# VIT_01s0011g05330, ENTH domain-containing protein in Vitis vinifera

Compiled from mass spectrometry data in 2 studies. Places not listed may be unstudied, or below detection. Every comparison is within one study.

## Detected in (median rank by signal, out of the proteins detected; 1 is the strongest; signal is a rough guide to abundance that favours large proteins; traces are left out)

- berry mesocarp; #750 of 1400 (1 study)
- leaf petiole (Vitis vinifera with Grapevine red blotch virus); #2000 of 4000 (1 study)
- leaf petiole; #2300 of 3900 (1 study)

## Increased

- post-veraison vs pre-veraison — berry mesocarp of Niagara Rosada grapevine — 1.6x (n=3)